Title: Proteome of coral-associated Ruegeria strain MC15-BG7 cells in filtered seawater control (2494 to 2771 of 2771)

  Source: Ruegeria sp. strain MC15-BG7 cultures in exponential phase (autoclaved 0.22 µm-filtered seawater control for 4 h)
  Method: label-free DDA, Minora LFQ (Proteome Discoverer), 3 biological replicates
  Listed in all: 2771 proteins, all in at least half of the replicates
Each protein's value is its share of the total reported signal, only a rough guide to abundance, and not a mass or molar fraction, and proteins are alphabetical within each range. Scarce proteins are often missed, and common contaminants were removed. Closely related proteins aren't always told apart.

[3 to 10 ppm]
  A5_00068 Transcription termination/antitermination protein NusA
  A5_00079 Ferrochelatase
  A5_00125 hypothetical protein
  A5_00182 Iron uptake protein A1
  A5_00202 hypothetical protein
  A5_00229 Acyl-CoA dehydrogenase
  A5_00257 Chorismate synthase
  A5_00270 1-deoxy-D-xylulose-5-phosphate synthase
  A5_00339 hypothetical protein
  A5_00386 N-acetylmuramate alpha-1-phosphate uridylyltransferase
  A5_00440 NADP-dependent malic enzyme
  A5_00473 putative parvulin-type peptidyl-prolyl cis-trans isomerase
  A5_00626 putative sugar-binding periplasmic protein
  A5_00645 Methionine aminopeptidase
  A5_00678 30S ribosomal protein S15
  A5_00701 Manganese-binding lipoprotein MntA
  A5_00709 hypothetical protein
  A5_00744 Curved DNA-binding protein
  A5_00766 HTH-type transcriptional regulator McbR
  A5_00768 Spermidine/putrescine import ATP-binding protein PotA
  A5_00795 Metalloprotease PmbA
  A5_00797 Glucose 1-dehydrogenase 1
  A5_00827 Free methionine-R-sulfoxide reductase
  A5_00861 hypothetical protein
  A5_00882 Oxygen-independent coproporphyrinogen III oxidase
  A5_00903 hypothetical protein
  A5_00908 O-ureido-L-serine synthase
  A5_00925 30S ribosomal protein S19
  A5_01021 hypothetical protein
  A5_01022 Transcriptional activator protein CopR
  A5_01150 hypothetical protein
  A5_01198 Long-chain-fatty-acid--CoA ligase
  A5_01310 DNA topoisomerase 4 subunit A
  A5_01512 Multidrug resistance protein MdtA
  A5_01541 hypothetical protein
  A5_01607 Histidinol-phosphatase
  A5_01641 Co-chaperone protein DjlA
  A5_01661 hypothetical protein
  A5_01712 DNA repair protein RecN
  A5_01764 Dihydroorotate dehydrogenase (quinone)
  A5_01876 Nopaline-binding periplasmic protein
  A5_02030 Formate dehydrogenase iron-sulfur subunit
  A5_02043 hypothetical protein
  A5_02109 hypothetical protein
  A5_02128 hypothetical protein
  A5_02139 hypothetical protein
  A5_02154 Peroxiredoxin
  A5_02236 hypothetical protein
  A5_02247 Phosphoribosylaminoimidazole-succinocarboxamide synthase
  A5_02361 Acyl-CoA dehydrogenase
  A5_02367 hypothetical protein
  A5_02379 Lipopolysaccharide export system ATP-binding protein LptB
  A5_02447 Cysteine--tRNA ligase
  A5_02457 hypothetical protein
  A5_02504 hypothetical protein
  A5_02526 Trk system potassium uptake protein TrkA
  A5_02567 hypothetical protein
  A5_02570 ATP-dependent RNA helicase RhlE
  A5_02582 cytosol aminopeptidase
  A5_02652 Metalloprotease LoiP
  A5_02654 Ribosomal RNA large subunit methyltransferase I
  A5_02656 Bifunctional glutamine synthetase adenylyltransferase/adenylyl-removing enzyme
  A5_02676 Acylamidase
  A5_02679 Penicillin-binding protein 1A
  A5_02688 Succinyl-diaminopimelate desuccinylase
  A5_02772 Aconitate hydratase A
  A5_02791 Outer membrane protein assembly factor BamB
  A5_02793 Multidrug resistance protein MdtA
  A5_02794 Multidrug resistance protein MdtC
  A5_02853 Fructose-1,6-bisphosphatase class 2
  A5_02861 putative protein
  A5_03223 Hippurate hydrolase
  A5_03306 Succinylornithine transaminase/acetylornithine aminotransferase
  A5_03334 S-methyl-5'-thioadenosine phosphorylase
  A5_03341 putative FAD-linked oxidoreductase
  A5_03344 putative zinc protease
  A5_03414 (R)-benzylsuccinyl-CoA dehydrogenase
  A5_03417 hypothetical protein
  A5_03465 Enoyl-[acyl-carrier-protein] reductase
  A5_03469 2-(acetamidomethylene)succinate hydrolase
  A5_03503 Bifunctional protein PaaZ
  A5_03509 Phenylacetate-coenzyme A ligase
  A5_03546 Adenine deaminase
  A5_03566 Lysine--tRNA ligase
  A5_03751 Molybdopterin synthase catalytic subunit
  A5_03807 putative D-xylose utilization operon transcriptional repressor
  A5_03809 hypothetical protein
  A5_04010 hypothetical protein
  A5_04164 hypothetical protein
  A5_04168 FAD:protein FMN transferase
  A5_04187 Histidine-binding periplasmic protein
  A5_04361 Glycine cleavage system transcriptional activator
  B4_00055 Leucine--tRNA ligase
  B4_00150 hypothetical protein
  B4_00155 Cbb3-type cytochrome c oxidase subunit CcoP
  B4_00167 50S ribosomal protein L1
  B4_00170 50S ribosomal protein L10
  B4_00402 Phthiocerol synthesis polyketide synthase type I PpsC
  B4_00430 hypothetical protein
  B4_00555 sn-glycerol-3-phosphate import ATP-binding protein UgpC
  B4_00619 Vitamin B12 transporter BtuB
  B4_00658 Bifunctional riboflavin kinase/FMN adenylyltransferase
  B4_00660 hypothetical protein
  B4_00902 Beta-galactosidase
  B4_00921 Asparagine synthetase [glutamine-hydrolyzing] 1
  B4_00953 Serine/threonine-protein kinase PknD
  B4_01008 Inner membrane protein YbhL
  B4_01070 hypothetical protein
  B4_01079 23S rRNA (guanosine-2'-O-)-methyltransferase RlmB
  B4_01354 Gamma-glutamyl-gamma-aminobutyrate hydrolase PuuD
  B4_01373 N-acetyldiaminopimelate deacetylase
  B4_01406 Glutamine--fructose-6-phosphate aminotransferase [isomerizing]
  B4_01420 2-isopropylmalate synthase
  B4_01546 DNA primase
  B4_01620 O-succinylhomoserine sulfhydrylase
  B4_01644 Serine-pyruvate aminotransferase
  B4_01660 hypothetical protein
  B4_01683 Glutathione-regulated potassium-efflux system protein KefC
  B4_01729 Regulatory protein AsnC
  B4_01757 Inorganic triphosphatase
  B4_01763 hypothetical protein
  B4_01768 Shikimate kinase
  B4_01786 hypothetical protein
  B4_01803 hypothetical protein
  B4_01808 hypothetical protein
  B4_01827 Dihydroorotase
  B4_01865 Queuine tRNA-ribosyltransferase
  B4_01874 putative 3-hydroxyisobutyrate dehydrogenase
  B4_01935 hypothetical protein
  B4_01948 hypothetical protein
  B4_01981 putative enoyl-CoA hydratase echA8
  B4_01986 50S ribosomal protein L13
  B4_02084 hypothetical protein
  B4_02117 hypothetical protein
  B4_02154 Aspartate aminotransferase
  B4_02180 Osmolarity sensor protein EnvZ
  B4_02204 D-beta-hydroxybutyrate dehydrogenase
  B4_02211 hypothetical protein
  B4_02255 Sec-independent protein translocase protein TatB
  B4_02270 ATP-dependent RNA helicase RhlE
  B4_02316 Peptide chain release factor RF1
  B4_02330 Protein adenylyltransferase SelO
  B4_02373 dCTP deaminase, dUMP-forming
  B4_02383 Deoxyguanosinetriphosphate triphosphohydrolase-like protein
  B4_02401 Bifunctional glutamine synthetase adenylyltransferase/adenylyl-removing enzyme
  B4_02451 Bifunctional PGK/TIM
  B4_02513 hypothetical protein
  B4_02532 Cytochrome c biogenesis ATP-binding export protein CcmA
  B4_02708 ATP-dependent Clp protease proteolytic subunit
  B4_02773 hypothetical protein
  B4_02854 putative protein YcjX
  B4_02871 Outer membrane protein assembly factor BamA
  B4_02875 Putative formate dehydrogenase
  B4_02887 Heme oxygenase (staphylobilin-producing)
  B4_02925 S-(hydroxymethyl)mycothiol dehydrogenase
  B4_02945 D-inositol-3-phosphate glycosyltransferase
  B4_02951 Alpha-D-ribose 1-methylphosphonate 5-triphosphate diphosphatase
  B4_02956 Alpha-D-ribose 1-methylphosphonate 5-phosphate C-P lyase
  B4_03002
  B4_03006 Holo-[acyl-carrier-protein] synthase
  B4_03038 hypothetical protein
  B4_03049 hypothetical protein
  B4_03138 hypothetical protein
  B4_03389 Formimidoylglutamase
  B4_03399 Putative xanthine dehydrogenase molybdenum-binding subunit XdhA
  B4_03411 Acyl-CoA dehydrogenase
  B4_03418 2-hydroxy-3-oxopropionate reductase
  B4_03468 5-deoxy-glucuronate isomerase
  B4_03496 Bifunctional purine biosynthesis protein PurH
  B4_03548 Bifunctional transcriptional activator/DNA repair enzyme Ada
  B4_03569 hypothetical protein
  B4_03604 HTH-type transcriptional repressor CytR
  B4_03629 Heme-binding protein A
  B4_03703 hypothetical protein
  B4_03813 hypothetical protein
  B4_03846 Electron transfer flavoprotein-ubiquinone oxidoreductase
  B4_03914 Purine nucleoside phosphorylase DeoD-type
  B4_03937 Branched-chain-amino-acid aminotransferase
  B4_03971 Glutamine-dependent NAD(+) synthetase
  B4_03985 hypothetical protein
  B4_04009 Nicotinate phosphoribosyltransferase
  B4_04012 hypothetical protein
  B4_04077 hypothetical protein
  B4_04287 Alginate biosynthesis protein AlgA
  B4_04326 Lipopolysaccharide assembly protein B
  B4_04340 hypothetical protein
  B4_04343 Leucine dehydrogenase
  B4_04354 N-acetyl-alpha-D-glucosaminyl-diphospho-ditrans, octacis-undecaprenol 4-epimerase
  B4_04382 8-amino-3,8-dideoxy-manno-octulosonate cytidylyltransferase
  B4_04388 hypothetical protein
  B4_04413 Peptide methionine sulfoxide reductase MsrA 2
  B4_04453 hypothetical protein
  B4_04503 FtsZ-localized protein A
  B4_04535 Long-chain-fatty-acid--CoA ligase FadD15
  B4_04582 hypothetical protein
  B4_04609 Dihydroanticapsin 7-dehydrogenase
  B4_04638 Biosynthetic peptidoglycan transglycosylase
  B4_04645 3-isopropylmalate dehydratase small subunit 1
  B4_04663 hypothetical protein
  B4_04712 Proline iminopeptidase
  B4_04721 Tryptophan 2,3-dioxygenase
  B4_04744 Phenylalanine-4-hydroxylase
  B4_04813 Isopentenyl-diphosphate Delta-isomerase
  B4_04831 putative N-acetyltransferase YsnE
  B4_04863 hypothetical protein
  B4_04886 Succinyl-diaminopimelate desuccinylase
  B4_04913 hypothetical protein
  B4_04930 Metalloprotease PmbA
  B4_05341 DNA mismatch repair protein MutL
  B4_05423 DNA replication and repair protein RecF
  BG7_00009 Anthranilate phosphoribosyltransferase
  BG7_00025 hypothetical protein
  BG7_00104 hypothetical protein
  BG7_00135 HTH-type transcriptional regulator CdhR
  BG7_00157 putative ATP-dependent transporter SufC
  BG7_00158 hypothetical protein
  BG7_00284 Triosephosphate isomerase
  BG7_00315 Lipoyl synthase
  BG7_00319 Glycine betaine methyltransferase
  BG7_00328 Polyphosphate:NDP phosphotransferase 3
  BG7_00395 Acetyl-coenzyme A synthetase
  BG7_00707 hypothetical protein
  BG7_00756 Acetyl-coenzyme A synthetase
  BG7_00770 Hippurate hydrolase
  BG7_00775 Oligopeptide transport system permease protein OppC
  BG7_00849 hypothetical protein
  BG7_00918 hypothetical protein
  BG7_00925 Quinone oxidoreductase 1
  BG7_01129 hypothetical protein
  BG7_01140 putative FAD-linked oxidoreductase
  BG7_01178 tRNA(Ile)-lysidine synthase
  BG7_01323 N-substituted formamide deformylase
  BG7_01346 (2S)-methylsuccinyl-CoA dehydrogenase
  BG7_01518 hypothetical protein
  BG7_01544 5-deoxy-glucuronate isomerase
  BG7_01575 hypothetical protein
  BG7_01611 Adenosylcobalamin/alpha-ribazole phosphatase
  BG7_01694 Beta-barrel assembly-enhancing protease
  BG7_01753 Ribosomal RNA small subunit methyltransferase E
  BG7_01755 Peptidoglycan-associated lipoprotein
  BG7_02076 hypothetical protein
  BG7_02083 hypothetical protein
  BG7_02086 hypothetical protein
  BG7_02110 hypothetical protein
  BG7_02129 Adenine deaminase
  BG7_02248 hypothetical protein
  BG7_02303 1-deoxy-D-xylulose-5-phosphate synthase
  BG7_02317 Chorismate synthase
  BG7_02350 hypothetical protein
  BG7_02367 hypothetical protein
  BG7_02368 hypothetical protein
  BG7_02515 hypothetical protein
  BG7_02594 2-amino-5-chloromuconic acid deaminase
  BG7_02605 Free methionine-R-sulfoxide reductase
  BG7_02741 hypothetical protein
  BG7_02870 N5-carboxyaminoimidazole ribonucleotide mutase
  BG7_02931 Inositol-1-monophosphatase
  BG7_02941 Phosphoglycolate phosphatase, chromosomal
  BG7_02967 hypothetical protein
  BG7_03009 hypothetical protein
  BG7_03060 hypothetical protein
  BG7_03201 hypothetical protein
  BG7_03342 Cytochrome c biogenesis ATP-binding export protein CcmA
  BG7_03459 Deoxyguanosinetriphosphate triphosphohydrolase-like protein
  BG7_03539 Sec-independent protein translocase protein TatA
  BG7_03616 Phosphoribosylglycinamide formyltransferase
  BG7_03683 UTP--glucose-1-phosphate uridylyltransferase
  BG7_03938 hypothetical protein
  BG7_03996 Efflux pump periplasmic linker BepF
  BG7_04175 hypothetical protein
  BG7_04466 hypothetical protein

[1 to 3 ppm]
  A5_00930 hypothetical protein
  A5_01540 2-dehydro-3-deoxyphosphooctonate aldolase
  A5_02340 50S ribosomal protein L27
  B4_01143 Replication-associated recombination protein A
  B4_03070 hypothetical protein
  B4_03154 Putative metal chaperone YciC

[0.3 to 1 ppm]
  A5_03248 Peptidase T